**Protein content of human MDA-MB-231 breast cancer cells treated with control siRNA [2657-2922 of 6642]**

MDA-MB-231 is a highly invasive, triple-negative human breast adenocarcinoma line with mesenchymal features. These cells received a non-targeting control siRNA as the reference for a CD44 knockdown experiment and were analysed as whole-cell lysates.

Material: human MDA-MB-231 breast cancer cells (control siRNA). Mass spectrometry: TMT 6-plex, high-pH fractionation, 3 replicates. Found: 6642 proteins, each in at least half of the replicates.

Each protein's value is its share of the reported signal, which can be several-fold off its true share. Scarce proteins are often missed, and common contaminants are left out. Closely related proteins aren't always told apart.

| symbol | accession | description | amount (ppm) |
| --- | --- | --- | --- |
| KDM2A | Q9Y2K7 | Lysine-specific demethylase 2A | 69 |
| NUB1 | H3BM74 | NEDD8 ultimate buster 1 | 69 |
| LSM14B | Q9BX40 | Protein LSM14 homolog B | 69 |
| ARMCX3 | Q9UH62 | Armadillo repeat-containing X-linked protein 3 | 69 |
| IFRD1 | O00458 | Interferon-related developmental regulator 1 | 69 |
| CHMP2B | Q9UQN3 | Charged multivesicular body protein 2b | 69 |
| TCAF1 | Q9Y4C2 | TRPM8 channel-associated factor 1 | 69 |
| ATRX | P46100 | Transcriptional regulator ATRX | 69 |
| MOB1B | Q7L9L4 | MOB kinase activator 1B | 69 |
| ZWILCH | Q9H900 | Protein zwilch homolog | 68 |
| PDPR | Q8NCN5 | Pyruvate dehydrogenase phosphatase regulatory subunit, mitochondrial | 68 |
| TIMM9 | Q9Y5J7 | Mitochondrial import inner membrane translocase subunit Tim9 | 68 |
| KDSR | Q06136 | 3-ketodihydrosphingosine reductase | 68 |
| STAU2 | Q9NUL3 | Double-stranded RNA-binding protein Staufen homolog 2 | 68 |
| DDX60 | Q8IY21 | Probable ATP-dependent RNA helicase DDX60 | 68 |
| OSBPL9 | Q96SU4 | Oxysterol-binding protein-related protein 9 | 68 |
| PLEKHA5 | Q9HAU0 | Pleckstrin homology domain-containing family A member 5 | 68 |
| SDCBP | G5EA09 | Syndecan binding protein (Syntenin), isoform CRA_a | 68 |
| MRPL38 | Q96DV4 | Large ribosomal subunit protein mL38 | 68 |
| STAT6 | P42226 | Signal transducer and activator of transcription 6 | 68 |
| CDK5 | Q00535 | Cyclin-dependent kinase 5 | 68 |
| ASAH1 | Q13510 | Acid ceramidase | 68 |
| GNL1 | P36915 | Guanine nucleotide-binding protein-like 1 | 68 |
| ATL2 | Q8NHH9 | Atlastin-2 | 68 |
| POLR1C | O15160 | DNA-directed RNA polymerases I and III subunit RPAC1 | 68 |
| LTV1 | Q96GA3 | Protein LTV1 homolog | 68 |
| ACP1 | P24666 | Low molecular weight phosphotyrosine protein phosphatase | 68 |
| CBX8 | Q9HC52 | Chromobox protein homolog 8 | 68 |
| AHNAK2 | Q8IVF2 | Protein AHNAK2 | 68 |
| QDPR | P09417 | Dihydropteridine reductase | 68 |
| MKRN2 | Q9H000 | E3 ubiquitin-protein ligase makorin-2 | 68 |
| FAHD2A | Q96GK7 | Oxaloacetate tautomerase FAHD2A, mitochondrial | 68 |
| DAXX | Q9UER7 | Death domain-associated protein 6 | 68 |
| CHMP3 | Q9Y3E7 | Charged multivesicular body protein 3 | 68 |
| CCNA2 | P20248 | Cyclin-A2 | 68 |
| PIK3C2A | O00443 | Phosphatidylinositol 4-phosphate 3-kinase C2 domain-containing subunit alpha | 68 |
| GMPPB | Q9Y5P6 | Mannose-1-phosphate guanylyltransferase catalytic subunit beta | 68 |
| EXOSC3 | Q9NQT5 | Exosome complex component RRP40 | 67 |
| NIPSNAP3A | Q9UFN0 | Protein NipSnap homolog 3A | 67 |
| C9orf78 | Q9NZ63 | Splicing factor C9orf78 | 67 |
| MIX23 | Q4VC31 | Protein MIX23 | 67 |
| NDUFA5 | Q16718 | NADH dehydrogenase [ubiquinone] 1 alpha subcomplex subunit 5 | 67 |
| SNTB2 | Q13425 | Beta-2-syntrophin | 67 |
| NBAS | A2RRP1 | NBAS subunit of NRZ tethering complex | 67 |
| WASHC5 | Q12768 | WASH complex subunit 5 | 67 |
| MTX2 | O75431 | Metaxin-2 | 67 |
| DIABLO | Q9NR28 | Diablo IAP-binding mitochondrial protein | 67 |
| IL1A | P01583 | Interleukin-1 alpha | 67 |
| NFATC2 | Q13469 | Nuclear factor of activated T-cells, cytoplasmic 2 | 67 |
| NFIC | P08651 | Nuclear factor 1 C-type | 67 |
| RNF214 | Q8ND24 | RING finger protein 214 | 67 |
| ZNF638 | Q14966 | Zinc finger protein 638 | 67 |
| FBXL18 | Q96ME1 | F-box/LRR-repeat protein 18 | 67 |
| TOR4A | Q9NXH8 | Torsin-4A | 67 |
| CTTNBP2NL | Q9P2B4 | CTTNBP2 N-terminal-like protein | 67 |
| NELFA | Q9H3P2 | Negative elongation factor A | 67 |
| RIPK1 | Q13546 | Receptor-interacting serine/threonine-protein kinase 1 | 67 |
| APP | P05067 | Amyloid-beta precursor protein | 67 |
| MVB12A | Q96EY5 | Multivesicular body subunit 12A | 67 |
| RBM19 | Q9Y4C8 | Probable RNA-binding protein 19 | 67 |
| SHMT1 | P34896 | Serine hydroxymethyltransferase, cytosolic | 66 |
| ELOVL1 | Q9BW60 | Very long chain fatty acid elongase 1 | 66 |
| NME7 | Q9Y5B8 | Nucleoside diphosphate kinase homolog 7 | 66 |
| HYI | F6UJY1 | Hydroxypyruvate isomerase | 66 |
| ATG2A | Q2TAZ0 | Autophagy-related protein 2 homolog A | 66 |
| EIF2D | P41214 | Eukaryotic translation initiation factor 2D | 66 |
| CHD1L | Q86WJ1 | Chromodomain-helicase-DNA-binding protein 1-like | 66 |
| NELFE | P18615 | Negative elongation factor E | 66 |
| KDM5C | P41229 | Lysine-specific demethylase 5C | 66 |
| RAB11FIP5 | Q9BXF6 | Rab11 family-interacting protein 5 | 66 |
| LYPLA1 | O75608 | Acyl-protein thioesterase 1 | 66 |
| PUS1 | Q9Y606 | Pseudouridylate synthase 1 homolog | 66 |
| MADD | Q8WXG6 | MAP kinase-activating death domain protein | 66 |
| ARHGEF10 | O15013 | Rho guanine nucleotide exchange factor 10 | 66 |
| RDH14 | Q9HBH5 | Retinol dehydrogenase 14 | 66 |
| EMC2 | Q15006 | ER membrane protein complex subunit 2 | 66 |
| NUSAP1 | Q9BXS6 | Nucleolar and spindle-associated protein 1 | 66 |
| SCAF4 | O95104 | SR-related and CTD-associated factor 4 | 66 |
| MTIF2 | P46199 | Translation initiation factor IF-2, mitochondrial | 66 |
| TTK | P33981 | Dual specificity protein kinase TTK | 66 |
| ZMYND8 | Q9ULU4 | MYND-type zinc finger-containing chromatin reader ZMYND8 | 66 |
| TEAD3 | Q99594 | Transcriptional enhancer factor TEF-5 | 66 |
| WDR74 | Q6RFH5 | WD repeat-containing protein 74 | 66 |
| ITGA5 | P08648 | Integrin alpha-5 | 66 |
| STRN4 | Q9NRL3 | Striatin-4 | 66 |
| NNMT | P40261 | Nicotinamide N-methyltransferase | 66 |
| TRUB1 | Q8WWH5 | Pseudouridylate synthase TRUB1 | 66 |
| POLD3 | Q15054 | DNA polymerase delta subunit 3 | 66 |
| HYPK | Q9NX55 | Huntingtin-interacting protein K | 65 |
| KCTD3 | Q9Y597 | BTB/POZ domain-containing protein KCTD3 | 65 |
| GSDME | O60443 | Gasdermin-E | 65 |
| TRIM16 | O95361 | Tripartite motif-containing protein 16 | 65 |
| NUP37 | Q8NFH4 | Nucleoporin Nup37 | 65 |
| DNAJC1 | Q96KC8 | DnaJ homolog subfamily C member 1 | 65 |
| KYNU | Q16719 | Kynureninase | 65 |
| BOLA2 | Q9H3K6 | BolA-like protein 2 | 65 |
| MED17 | Q9NVC6 | Mediator of RNA polymerase II transcription subunit 17 | 65 |
| MOCOS | Q96EN8 | Molybdenum cofactor sulfurase | 65 |
| RAP2B | P61225 | Ras-related protein Rap-2b | 65 |
| CRYZL1 | O95825 | Quinone oxidoreductase-like protein 1 | 65 |
| AURKB | Q96GD4 | Aurora kinase B | 65 |
| MOB3A | Q96BX8 | MOB kinase activator 3A | 65 |
| EXOSC5 | Q9NQT4 | Exosome complex component RRP46 | 65 |
| RAB5B | P61020 | Ras-related protein Rab-5B | 65 |
| OSGEP | Q9NPF4 | tRNA N6-adenosine threonylcarbamoyltransferase | 65 |
| MPHOSPH6 | Q99547 | M-phase phosphoprotein 6 | 65 |
| SCAMP1 | O15126 | Secretory carrier-associated membrane protein 1 | 65 |
| CKAP2 | Q8WWK9 | Cytoskeleton-associated protein 2 | 65 |
| LRWD1 | Q9UFC0 | Leucine-rich repeat and WD repeat-containing protein 1 | 65 |
| NDUFV3 | P56181 | NADH dehydrogenase [ubiquinone] flavoprotein 3, mitochondrial | 65 |
| MRPL9 | Q9BYD2 | Large ribosomal subunit protein bL9m | 65 |
| IRF2BP2 | Q7Z5L9 | Interferon regulatory factor 2-binding protein 2 | 64 |
| BAZ1A | Q9NRL2 | Bromodomain adjacent to zinc finger domain protein 1A | 64 |
| WWC1 | Q8IX03 | Protein KIBRA | 64 |
| PRKRA | O75569 | Interferon-inducible double-stranded RNA-dependent protein kinase activator A | 64 |
| ANAPC5 | Q9UJX4 | Anaphase-promoting complex subunit 5 | 64 |
| QKI | Q96PU8 | KH domain-containing RNA-binding protein QKI | 64 |
| PFDN4 | Q9NQP4 | Prefoldin subunit 4 | 64 |
| SAR1B | Q9Y6B6 | Small COPII coat GTPase SAR1B | 64 |
| MEAK7 | Q6P9B6 | MTOR-associated protein MEAK7 | 64 |
| UTP3 | Q9NQZ2 | Something about silencing protein 10 | 64 |
| TTC4 | O95801 | Tetratricopeptide repeat protein 4 | 64 |
| ERLEC1 | Q96DZ1 | Endoplasmic reticulum lectin 1 | 64 |
| MYEF2 | Q9P2K5 | Myelin expression factor 2 | 64 |
| TBC1D13 | Q9NVG8 | TBC1 domain family member 13 | 64 |
| MRPL19 | P49406 | Large ribosomal subunit protein bL19m | 64 |
| IDI1 | Q13907 | Isopentenyl-diphosphate Delta-isomerase 1 | 64 |
| DCUN1D1 | Q96GG9 | DCN1-like protein 1 | 64 |
| ASMTL | O95671 | Probable bifunctional dTTP/UTP pyrophosphatase/methyltransferase protein | 64 |
| CMSS1 | Q9BQ75 | Protein CMSS1 | 64 |
| BAX | Q07812 | Apoptosis regulator BAX | 64 |
| ADISSP | Q9GZN8 | Adipose-secreted signaling protein | 63 |
| SCO1 | O75880 | Protein SCO1 homolog, mitochondrial | 63 |
| AKT2 | M0R0P9 | RAC-beta serine/threonine-protein kinase | 63 |
| PLXNA1 | Q9UIW2 | Plexin-A1 | 63 |
| ACAP2 | Q15057 | Arf-GAP with coiled-coil, ANK repeat and PH domain-containing protein 2 | 63 |
| MIEN1 | Q9BRT3 | Migration and invasion enhancer 1 | 63 |
| DFFA | O00273 | DNA fragmentation factor subunit alpha | 63 |
| TSC2 | P49815 | Tuberin | 63 |
| HERC2 | O95714 | E3 ubiquitin-protein ligase HERC2 | 63 |
| RANBP9 | Q96S59 | Ran-binding protein 9 | 63 |
| GTF2E2 | P29084 | Transcription initiation factor IIE subunit beta | 63 |
| BNIP1 | Q12981 | Vesicle transport protein SEC20 | 63 |
| PEX14 | O75381 | Peroxisomal membrane protein PEX14 | 63 |
| NHERF2 | Q15599 | Na(+)/H(+) exchange regulatory cofactor NHE-RF2 | 63 |
| OXR1 | Q8N573 | Oxidation resistance protein 1 | 63 |
| PSME3IP1 | Q9GZU8 | PSME3-interacting protein | 63 |
| SUMO1 | B8ZZN6 | Small ubiquitin-related modifier 1 | 63 |
| GFUS | Q13630 | GDP-L-fucose synthase | 63 |
| HKDC1 | Q2TB90 | Hexokinase HKDC1 | 63 |
| CISD1 | Q9NZ45 | CDGSH iron-sulfur domain-containing protein 1 | 63 |
| TEX10 | Q9NXF1 | Testis-expressed protein 10 | 63 |
| CRLF3 | Q8IUI8 | Cytokine receptor-like factor 3 | 63 |
| ARL6IP4 | Q66PJ3 | ADP-ribosylation factor-like protein 6-interacting protein 4 | 63 |
| H3-3A | P84243 | Histone H3.3 | 63 |
| PWP1 | Q13610 | Periodic tryptophan protein 1 homolog | 63 |
| RETSAT | Q6NUM9 | All-trans-retinol 13,14-reductase | 63 |
| RALBP1 | Q15311 | RalA-binding protein 1 | 63 |
| NDRG3 | Q9UGV2 | Protein NDRG3 | 63 |
| MBP | P02686 | Myelin basic protein | 63 |
| KANK2 | Q63ZY3 | KN motif and ankyrin repeat domain-containing protein 2 | 63 |
| SLC25A1 | P53007 | Tricarboxylate transport protein, mitochondrial | 63 |
| RNGTT | O60942 | mRNA-capping enzyme | 63 |
| TSPO | P30536 | Translocator protein | 63 |
| SCAMP2 | O15127 | Secretory carrier-associated membrane protein 2 | 63 |
| MPP1 | Q00013 | 55 kDa erythrocyte membrane protein | 62 |
| POM121C | A8CG34 | Nuclear envelope pore membrane protein POM 121C | 62 |
| FNBP1 | Q96RU3 | Formin-binding protein 1 | 62 |
| EXOC5 | O00471 | Exocyst complex component 5 | 62 |
| UCK2 | Q9BZX2 | Uridine-cytidine kinase 2 | 62 |
| EPHB2 | P29323 | Ephrin type-B receptor 2 | 62 |
| AFG2B | Q9BVQ7 | ATPase family gene 2 protein homolog B | 62 |
| RIOK1 | Q9BRS2 | Serine/threonine-protein kinase RIO1 | 62 |
| PHF5A | Q7RTV0 | PHD finger-like domain-containing protein 5A | 62 |
| SARS2 | M0QWZ7 | Serine--tRNA ligase, mitochondrial | 62 |
| PPP1R8 | Q12972 | Nuclear inhibitor of protein phosphatase 1 | 62 |
| ALG5 | Q9Y673 | Dolichyl-phosphate beta-glucosyltransferase | 62 |
| NUDT2 | P50583 | Bis(5'-nucleosyl)-tetraphosphatase [asymmetrical] | 62 |
| PRCP | P42785 | Lysosomal Pro-X carboxypeptidase | 62 |
| ATG9A | Q7Z3C6 | Autophagy-related protein 9A | 62 |
| NR3C1 | P04150 | Glucocorticoid receptor | 62 |
| ARID1A | O14497 | AT-rich interactive domain-containing protein 1A | 62 |
| GCLC | P48506 | Glutamate--cysteine ligase catalytic subunit | 62 |
| SERPINB8 | P50452 | Serpin B8 | 62 |
| SYPL1 | Q16563 | Synaptophysin-like protein 1 | 62 |
| ZCCHC8 | Q6NZY4 | Zinc finger CCHC domain-containing protein 8 | 61 |
| FAM98A | Q8NCA5 | Protein FAM98A | 61 |
| OSTF1 | Q92882 | Osteoclast-stimulating factor 1 | 61 |
| THEM6 | Q8WUY1 | Protein THEM6 | 61 |
| NDUFB10 | O96000 | NADH dehydrogenase [ubiquinone] 1 beta subcomplex subunit 10 | 61 |
| MAN2B1 | O00754 | Lysosomal alpha-mannosidase | 61 |
| MRPL28 | Q13084 | Large ribosomal subunit protein bL28m | 61 |
| CHMP1A | Q9HD42 | Charged multivesicular body protein 1a | 61 |
| ERI1 | Q8IV48 | 3'-5' exoribonuclease 1 | 61 |
| RMDN1 | Q96DB5 | Regulator of microtubule dynamics protein 1 | 61 |
| LRRFIP2 | Q9Y608 | Leucine-rich repeat flightless-interacting protein 2 | 61 |
| FAM107B | Q9H098 | Protein FAM107B | 61 |
| RRAS | P10301 | Ras-related protein R-Ras | 61 |
| SCAF11 | Q99590 | Protein SCAF11 | 61 |
| PEF1 | Q9UBV8 | Peflin | 61 |
| TIGAR | Q9NQ88 | Fructose-2,6-bisphosphatase TIGAR | 61 |
| PHF3 | Q92576 | PHD finger protein 3 | 61 |
| UBXN7 | O94888 | UBX domain-containing protein 7 | 61 |
| CERT1 | Q9Y5P4 | Ceramide transfer protein | 61 |
| PRPF38B | Q5VTL8 | Pre-mRNA-splicing factor 38B | 61 |
| ARRB1 | P49407 | Beta-arrestin-1 | 61 |
| XRN1 | Q8IZH2 | 5'-3' exoribonuclease 1 | 61 |
| ACTBL2 | Q562R1 | Beta-actin-like protein 2 | 61 |
| NUDT1 | P36639 | Oxidized purine nucleoside triphosphate hydrolase | 61 |
| RICTOR | Q6R327 | Rapamycin-insensitive companion of mTOR | 61 |
| MRPL48 | Q96GC5 | Large ribosomal subunit protein mL48 | 61 |
| SFXN3 | Q9BWM7 | Sideroflexin-3 | 61 |
| SPCS1 | Q9Y6A9 | Signal peptidase complex subunit 1 | 61 |
| TK1 | P04183 | Thymidine kinase, cytosolic | 60 |
| MED1 | Q15648 | Mediator of RNA polymerase II transcription subunit 1 | 60 |
| ERGIC1 | Q969X5 | Endoplasmic reticulum-Golgi intermediate compartment protein 1 | 60 |
| CDC20 | Q12834 | Cell division cycle protein 20 homolog | 60 |
| NT5DC1 | Q5TFE4 | 5'-nucleotidase domain-containing protein 1 | 60 |
| PAXX | Q9BUH6 | Protein PAXX | 60 |
| AKAP13 | Q12802 | A-kinase anchor protein 13 | 60 |
| CHAMP1 | Q96JM3 | Chromosome alignment-maintaining phosphoprotein 1 | 60 |
| TM9SF1 | E9PSI1 | Transmembrane 9 superfamily member 1 | 60 |
| WDR55 | Q9H6Y2 | WD repeat-containing protein 55 | 60 |
| APOO | Q9BUR5 | MICOS complex subunit MIC26 | 60 |
| EHBP1 | Q8NDI1 | EH domain-binding protein 1 | 60 |
| DAG1 | Q14118 | Dystroglycan 1 | 60 |
| CD151 | P48509 | CD151 antigen | 60 |
| PSMB9 | P28065 | Proteasome subunit beta type-9 | 60 |
| TFIP11 | Q9UBB9 | Tuftelin-interacting protein 11 | 60 |
| PHLDB1 | Q86UU1 | Pleckstrin homology-like domain family B member 1 | 60 |
| MRPL22 | J3KQY1 | 39S ribosomal protein L22, mitochondrial | 60 |
| RASAL2 | Q9UJF2 | Ras GTPase-activating protein nGAP | 60 |
| UFSP2 | Q9NUQ7 | Ufm1-specific protease 2 | 60 |
| HPS6 | Q86YV9 | BLOC-2 complex member HPS6 | 60 |
| OGFOD1 | Q8N543 | Prolyl 3-hydroxylase OGFOD1 | 60 |
| PPP2R5C | Q13362 | Serine/threonine-protein phosphatase 2A 56 kDa regulatory subunit gamma isoform | 60 |
| ZWINT | O95229 | Outer kinetochore KNL1 complex subunit ZWINT | 60 |
| TRMT112 | Q9UI30 | Multifunctional methyltransferase subunit TRM112-like protein | 60 |
| PPCS | Q9HAB8 | Phosphopantothenate--cysteine ligase | 60 |
| AP2S1 | M0QYZ2 | AP-2 complex subunit sigma | 60 |
| STBD1 | O95210 | Starch-binding domain-containing protein 1 | 60 |
| RIDA | P52758 | 2-iminobutanoate/2-iminopropanoate deaminase | 60 |
| INPP1 | P49441 | Inositol polyphosphate 1-phosphatase | 60 |
| RBBP5 | Q15291 | Retinoblastoma-binding protein 5 | 60 |
| STX7 | O15400 | Syntaxin-7 | 60 |
| RAD18 | Q9NS91 | E3 ubiquitin-protein ligase RAD18 | 60 |
| WIZ | M0QXA7 | Protein Wiz | 60 |
| GATAD2B | Q8WXI9 | Transcriptional repressor p66-beta | 60 |
| ECH1 | Q13011 | Delta(3,5)-Delta(2,4)-dienoyl-CoA isomerase, mitochondrial | 60 |
| ELP6 | Q0PNE2 | Elongator complex protein 6 | 59 |
| GOSR1 | G5E9T8 | Golgi SNAP receptor complex member 1 | 59 |
| CLIP2 | Q9UDT6 | CAP-Gly domain-containing linker protein 2 | 59 |
| SCAF1 | Q9H7N4 | Splicing factor, arginine/serine-rich 19 | 59 |
| H2AC21 | Q8IUE6 | Histone H2A type 2-B | 59 |
| PHLDB2 | Q86SQ0 | Pleckstrin homology-like domain family B member 2 | 59 |
| PSMB8 | P28062 | Proteasome subunit beta type-8 | 59 |
| TASOR | Q9UK61 | Protein TASOR | 59 |
| WIPF2 | Q8TF74 | WAS/WASL-interacting protein family member 2 | 59 |
| MGME1 | Q9BQP7 | Mitochondrial genome maintenance exonuclease 1 | 59 |
| IFI35 | P80217 | Interferon-induced 35 kDa protein | 59 |
| ELOA | Q14241 | Elongin-A | 59 |
| COPS8 | Q99627 | COP9 signalosome complex subunit 8 | 59 |
| EPDR1 | Q9UM22 | Mammalian ependymin-related protein 1 | 59 |
| SLC7A11 | Q9UPY5 | Cystine/glutamate transporter | 59 |
| GOPC | Q9HD26 | Golgi-associated PDZ and coiled-coil motif-containing protein | 59 |
| SLAIN2 | Q9P270 | SLAIN motif-containing protein 2 | 59 |